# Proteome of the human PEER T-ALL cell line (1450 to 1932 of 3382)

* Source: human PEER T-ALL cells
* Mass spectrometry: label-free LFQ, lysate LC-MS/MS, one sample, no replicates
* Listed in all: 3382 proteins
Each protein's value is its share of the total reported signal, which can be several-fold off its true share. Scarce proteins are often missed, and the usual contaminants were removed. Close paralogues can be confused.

POLDIP3: 66 ppm; ACOT1/ACOT2: 65 ppm; HMGN2/HMGN3: 65 ppm; CPSF1: 65 ppm; BOP1: 65 ppm; HIBCH: 65 ppm; PYGB: 65 ppm; UBE2V2: 64 ppm; PRKACB: 64 ppm; CA8: 64 ppm; TIPRL: 64 ppm; SDHB: 64 ppm; CUL3: 64 ppm; ILK: 64 ppm; LMAN2: 63 ppm; SUZ12: 63 ppm; RTF1: 63 ppm; NCOA5: 63 ppm; CZIB: 63 ppm; SNX3: 63 ppm.
NEK7/NEK6: 63 ppm; NHP2: 63 ppm; EIF2AK2: 63 ppm; PSMB9: 63 ppm; CHTOP: 63 ppm; ACACA/ACACB: 63 ppm; MIX23: 63 ppm; XRCC1: 62 ppm; TMEM109: 62 ppm; CLIC4: 62 ppm; ACAD9: 62 ppm; ADPRS: 62 ppm; DDX24: 62 ppm; PPM1B: 62 ppm; ITGA6: 62 ppm; BCAT1: 62 ppm; DNAJC2: 61 ppm; CDC20: 61 ppm; UBLCP1: 61 ppm; COPG2/PIGB: 61 ppm.
ACBD3: 60 ppm; GMDS: 60 ppm; TERF2IP: 60 ppm; WDR3: 60 ppm; COPS8: 60 ppm; CDK5: 60 ppm; ILKAP: 60 ppm; RBM26: 60 ppm; YY1/ZFP42: 60 ppm; GLYR1: 60 ppm; ZC3HAV1L: 60 ppm; AGK: 60 ppm; FKBP8: 59 ppm; SNX5: 59 ppm; LAMTOR1: 59 ppm; LSM3: 59 ppm; KIF4A/KIF4B/KIF6: 59 ppm; COPS5: 59 ppm; RCN1: 59 ppm; PMPCB: 59 ppm.
MFAP1: 59 ppm; DFFA: 59 ppm; TIMM9: 59 ppm; SNX2: 59 ppm; IPO9: 59 ppm; SSR4: 59 ppm; EIF2B1: 59 ppm; BTF3L4: 58 ppm; MACROD1: 58 ppm; KPNA1: 58 ppm; DIABLO: 58 ppm; ADRM1: 58 ppm; PRPS1: 58 ppm; EBNA1BP2: 58 ppm; UBAP2: 58 ppm; PPP4R2: 58 ppm; ARFGAP3: 58 ppm; CUTA: 58 ppm; SNAP23: 58 ppm; RNF20: 58 ppm.
KIF22: 57 ppm; NDRG3: 57 ppm; PTPN11: 57 ppm; ACOX1: 57 ppm; GTF2F1: 57 ppm; NUP37: 57 ppm; NUDT1: 57 ppm; PSMG2: 57 ppm; FTSJ3: 57 ppm; AP1M1: 57 ppm; HSPA14: 57 ppm; MOV10: 57 ppm; AP2A2: 57 ppm; STAU1: 56 ppm; EIF2B3: 56 ppm; CMPK1: 56 ppm; QDPR: 56 ppm; CPSF2: 56 ppm; UBE2C: 56 ppm; TBCD: 56 ppm.
GGCT: 56 ppm; IRF2BP2: 56 ppm; IMPA1: 56 ppm; ACSL4: 56 ppm; PPP4C: 56 ppm; NANS: 56 ppm; SUCLG1: 56 ppm; FANCI: 55 ppm; ATP5MF: 55 ppm; WBP11: 55 ppm; MAGED2/TRO: 55 ppm; LIMS1/LIMS3: 55 ppm; ASRGL1: 55 ppm; H1-0: 55 ppm; ECI1: 55 ppm; PWP2: 55 ppm; CTR9: 55 ppm; DBI: 55 ppm; DAD1: 55 ppm; UQCRB: 55 ppm.
ZRANB2: 55 ppm; OCIAD2: 54 ppm; SERPINB6: 54 ppm; PGRMC2: 54 ppm; AQR: 54 ppm; DUS3L: 54 ppm; PRPSAP2: 54 ppm; FAF1: 54 ppm; POLD2: 54 ppm; ROCK1: 54 ppm; ADD1: 54 ppm; ABI1: 54 ppm; ACTN1/ACTN2: 54 ppm; NCLN: 54 ppm; PPP1R8: 54 ppm; BYSL: 54 ppm; NUP85: 54 ppm; FTO: 54 ppm; GALM: 53 ppm; TIMM50: 53 ppm.
BACC1: 53 ppm; NCKAP1L: 53 ppm; ANKLE2: 53 ppm; GMPR2: 53 ppm; HEXB: 53 ppm; DIS3: 53 ppm; WDR36: 53 ppm; PAG1: 53 ppm; DCXR: 53 ppm; NUP88: 52 ppm; GYG1: 52 ppm; ELF1/ELF4: 52 ppm; MEMO1: 52 ppm; TM9SF2: 52 ppm; HMOX2: 52 ppm; DCTD: 52 ppm; CD44: 52 ppm; SPN: 52 ppm; THOC2: 52 ppm; VAMP8: 52 ppm.
DNPEP: 52 ppm; SEC63: 52 ppm; POLDIP2: 52 ppm; PRRC2A: 52 ppm; LIMA1: 51 ppm; MTHFD2: 51 ppm; HSD17B12: 51 ppm; LRRC40: 51 ppm; DENR: 51 ppm; CNP: 51 ppm; TIMM13: 51 ppm; ENY2: 51 ppm; CAB39: 51 ppm; GIMAP7: 51 ppm; RAB18: 50 ppm; PRPF38B: 50 ppm; EXOSC10: 50 ppm; EDF1: 50 ppm; SRSF4: 50 ppm; CASP2: 50 ppm.
CCDC47: 50 ppm; PQBP1: 50 ppm; VPS29: 50 ppm; UQCRFS1/UQCRFS1P1: 50 ppm; IDH3G: 49 ppm; NDUFA8: 49 ppm; SEC23A: 49 ppm; TOMM22: 49 ppm; ARPC1A: 49 ppm; GCLC: 49 ppm; NDUFA4: 49 ppm; CTSB: 49 ppm; DHPS: 49 ppm; STT3A: 49 ppm; BIN1: 49 ppm; VPS16: 49 ppm; TRIM33: 49 ppm; AAMP: 49 ppm; BCAT2: 49 ppm; RAD23A: 49 ppm.
CSTF2T: 49 ppm; LSP1: 49 ppm; SMARCD1: 49 ppm; RAD50: 49 ppm; PIR: 49 ppm; RBM10: 49 ppm; SCAF4: 49 ppm; CD81: 49 ppm; AAGAB: 49 ppm; CCDC124: 49 ppm; RO60: 49 ppm; GDI1: 49 ppm; UQCRH: 49 ppm; DCPS: 48 ppm; RBX1: 48 ppm; ARRB1: 48 ppm; TK1: 48 ppm; CYCS: 48 ppm; INTS3: 48 ppm; RAB8A: 48 ppm.
SRSF10/SRSF12: 48 ppm; ALDH5A1: 48 ppm; TSR1: 48 ppm; SLC7A5/SLC7A7: 48 ppm; KYAT3: 48 ppm; GNPNAT1: 48 ppm; PDCL3: 48 ppm; TRIP13: 48 ppm; NDUFA5: 48 ppm; IMPDH1: 48 ppm; MRPS27: 48 ppm; CUL2: 48 ppm; P4HA1: 48 ppm; FAM120A/FAM120A2P: 48 ppm; LYAR: 48 ppm; UBXN1: 48 ppm; CD3D: 47 ppm; WDR75: 47 ppm; CDKN2AIP: 47 ppm; NOC2L: 47 ppm.
RAB27A: 47 ppm; PAIP1: 47 ppm; AGL: 47 ppm; LSS: 47 ppm; CHMP4B: 47 ppm; NOL6: 47 ppm; PUM3: 47 ppm; DDX49: 47 ppm; NUP62: 47 ppm; KRI1: 47 ppm; DGKA: 47 ppm; GLRX5: 47 ppm; SLC25A12: 46 ppm; GNL1: 46 ppm; ZW10: 46 ppm; VAV3: 46 ppm; HDHD5: 46 ppm; HM13: 46 ppm; FAM136A: 46 ppm; ZC3H4: 46 ppm.
RCOR1: 46 ppm; ACAA1: 46 ppm; GLB1/GLB1L: 46 ppm; RBM17: 45 ppm; S100A4: 45 ppm; VAMP3: 45 ppm; PAIP2: 45 ppm; VBP1: 45 ppm; TRIP12: 45 ppm; CHAF1B: 45 ppm; KDM3B: 45 ppm; TLE3/TLE2: 45 ppm; SLC25A24: 45 ppm; SAFB2: 45 ppm; CUL5: 45 ppm; UBQLN2: 45 ppm; EIF2B4: 45 ppm; WDR70: 45 ppm; GTPBP1: 45 ppm; NIT2: 45 ppm.
OSBPL8: 45 ppm; ENSA: 45 ppm; SLK: 45 ppm; TPD52L2: 45 ppm; CENPF: 45 ppm; DCAF1: 44 ppm; XAB2: 44 ppm; GNL3: 44 ppm; UCK2: 44 ppm; CDK11A/CDK11B: 44 ppm; CTCF/CTCFL: 44 ppm; BUD31: 44 ppm; NFKB1: 44 ppm; ALDH2/ALDH1A1: 44 ppm; WIPF1: 44 ppm; TRIR: 44 ppm; RANBP9: 44 ppm; PTRH2: 44 ppm; ZC3H15: 44 ppm; RBM15: 44 ppm.
DHRS7: 44 ppm; RRP9: 44 ppm; RIF1: 44 ppm; IKZF1: 44 ppm; RBBP9: 44 ppm; MYCBP: 44 ppm; PYCR2: 44 ppm; LSM7: 44 ppm; ARMT1: 44 ppm; AP3M1/AP3M2: 43 ppm; NCK1: 43 ppm; CGGBP1: 43 ppm; WDR74: 43 ppm; PGP: 43 ppm; NRAS: 43 ppm; RIC8A: 43 ppm; PRPF38A: 43 ppm; NIP7: 43 ppm; PAPOLA/PAPOLB: 43 ppm; CUL4A: 43 ppm.
MPST: 43 ppm; LETM1: 43 ppm; ALDH16A1: 43 ppm; PELP1: 42 ppm; ZC3H18: 42 ppm; CHD1L: 42 ppm; ZNF219: 42 ppm; RSU1: 42 ppm; CPT2: 42 ppm; NAGK: 42 ppm; CLASP1: 42 ppm; SYPL1: 42 ppm; PFDN4: 42 ppm; GOLGA3: 41 ppm; PTPRCAP: 41 ppm; MACROH2A2: 41 ppm; NPLOC4: 41 ppm; PPP4R3A: 41 ppm; MRPL46: 41 ppm; SLC25A10: 41 ppm.
RALA: 41 ppm; ASF1B: 41 ppm; ATP5ME: 41 ppm; NEK9/MACROH2A2: 41 ppm; CLPX: 41 ppm; CISD2: 41 ppm; TMEM205: 41 ppm; GSK3B: 41 ppm; EIF2B2: 41 ppm; SIN3A: 41 ppm; PRPSAP1: 41 ppm; RRP1: 41 ppm; PKN1: 41 ppm; SCAMP1: 41 ppm; TRMT6: 41 ppm; ARHGAP15: 41 ppm; CROCC: 41 ppm; ZYX: 40 ppm; DDX27: 40 ppm; HDHD2: 40 ppm.
PITPNA: 40 ppm; PPID: 40 ppm; PBDC1: 40 ppm; AP3B1/AP3B2: 40 ppm; UFD1: 40 ppm; RNF114: 40 ppm; ZNF330: 40 ppm; PPIL3: 40 ppm; LSM12: 40 ppm; NIFK: 40 ppm; LYPLA2: 40 ppm; POGZ: 40 ppm; PPP3CA: 40 ppm; SLTM: 40 ppm; NIF3L1: 40 ppm; TM9SF4: 40 ppm; PFDN6: 40 ppm; TAOK3: 40 ppm; DBR1: 40 ppm; PYM1: 40 ppm.
UROD: 40 ppm; SRP54: 40 ppm; ATG3: 40 ppm; PSMF1: 39 ppm; THUMPD1: 39 ppm; ENDOD1: 39 ppm; POLR1C: 39 ppm; ATP5F1EP2/ATP5F1E: 39 ppm; AHCTF1: 39 ppm; GCLM: 39 ppm; UBE2S: 39 ppm; ARL1: 39 ppm; USP47: 39 ppm; WNK1/WNK4: 39 ppm; TRAPPC3: 39 ppm; NUP35: 39 ppm; PTCD3: 39 ppm; MOGS: 39 ppm; CD2BP2: 38 ppm; EML4: 38 ppm.
PPME1: 38 ppm; VPS4A: 38 ppm; HACD3: 38 ppm; LNPEP: 38 ppm; SSR1: 38 ppm; STRBP: 38 ppm; THOC6: 38 ppm; ANKHD1: 38 ppm; SEC24B: 38 ppm; ANXA4: 38 ppm; IVD: 38 ppm; RBM22: 38 ppm; TRMT1L: 38 ppm; BLM: 38 ppm; SLC1A5: 38 ppm; BAG5: 38 ppm; CSTF3: 38 ppm; CMTR1: 38 ppm; AP3D1: 38 ppm; ARIH1: 37 ppm.
NPC2: 37 ppm; ATP6V1E1/ATP6V1E2: 37 ppm; SLC2A1: 37 ppm; ARID2: 37 ppm; FHL1: 37 ppm; OGFR: 37 ppm; NUP188: 37 ppm; AFG3L2/ANK2: 37 ppm; SYMPK: 37 ppm; NAXE: 37 ppm; STK38: 37 ppm; DNTT: 37 ppm; ZCCHC8: 37 ppm; POLR2E: 37 ppm; CCDC6: 37 ppm; AGFG1: 37 ppm; NSDHL: 37 ppm; PSME3IP1: 37 ppm; ARHGEF7: 37 ppm; DNAAF5: 37 ppm.
TICAM2/TMED7: 37 ppm; YKT6: 37 ppm; CYC1: 36 ppm; PRKCQ: 36 ppm; STAU2: 36 ppm; UMPS: 36 ppm; UBE3A: 36 ppm; CIAO2B: 36 ppm; LZIC: 36 ppm; NUBP2: 36 ppm; DHX36: 36 ppm; CWF19L1: 36 ppm; PPIG: 36 ppm; CLASP2: 36 ppm; RPAP3: 36 ppm; EED: 36 ppm; EIF2B5: 36 ppm; PPIE: 36 ppm; RNF40: 36 ppm; RBM28: 36 ppm.
ARL6IP4: 36 ppm; ECHDC1: 36 ppm; SKIC3: 36 ppm; WTAP: 36 ppm; PPP1CC: 36 ppm; NDUFAF2: 35 ppm; POLR2C: 35 ppm; MAGT1: 35 ppm; RNMT: 35 ppm; TOMM34: 35 ppm; YTHDF3: 35 ppm; PTPN7: 35 ppm; SREK1: 35 ppm; DCTN4: 35 ppm; WASF2: 35 ppm; DARS2: 35 ppm; MGST3: 35 ppm; TBRG4: 35 ppm; SPCS2: 35 ppm; NDUFB9: 35 ppm.
CDC73: 35 ppm; RTF2: 35 ppm; USP11: 35 ppm.